**Proteus mirabilis lpxC UDP-3-O-acyl-N-acetylglucosamine deacetylase [B4F105]**

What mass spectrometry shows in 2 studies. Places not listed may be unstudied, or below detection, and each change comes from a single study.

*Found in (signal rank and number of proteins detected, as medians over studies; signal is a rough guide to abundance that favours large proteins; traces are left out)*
* cultured cells: rank 900 of 1700 (1 study)
* biofilm (Proteus mirabilis with Enterococcus faecalis): rank 1900 of 5000 (1 study)
* biofilm (Proteus mirabilis with Escherichia coli with Enterococcus faecalis): rank 2000 of 5700 (1 study)
* biofilm (Proteus mirabilis with Escherichia coli): rank 1900 of 5300 (1 study)